Dup99B (Ductus ejaculatorius peptide 99B) in Drosophila melanogaster

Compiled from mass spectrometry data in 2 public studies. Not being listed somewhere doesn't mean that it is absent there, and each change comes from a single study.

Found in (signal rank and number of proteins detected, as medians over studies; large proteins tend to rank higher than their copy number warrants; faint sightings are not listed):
* whole body	rank 1900 of 4400 (2 studies, 330 to 3400)

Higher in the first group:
* Acetobacter recolonization vs germ-free, in whole Drosophila melanogaster flies: 2.1-fold (n=3)

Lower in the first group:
* germ-free vs conventionally reared, in whole Drosophila melanogaster flies: 2.4-fold (n=3)